**hrm, Hermes, isoform A, Drosophila melanogaster [Q7JWI7]**

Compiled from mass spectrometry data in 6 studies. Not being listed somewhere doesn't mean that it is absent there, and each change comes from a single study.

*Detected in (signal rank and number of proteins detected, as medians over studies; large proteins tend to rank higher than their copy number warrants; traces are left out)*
- S2R+ cells — rank 2100 of 4200 (1 study)
- head — rank 2600 of 5800 (2 studies, 2500 to 2700)
- larva — rank 3000 of 5100 (2 studies, 2600 to 3300)
- prepupa — rank 4100 of 6900 (1 study)

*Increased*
- dissected guts of adult female Drosophila melanogaster; P. entomophila infection (16 h) vs uninfected: 1.6x (n=5)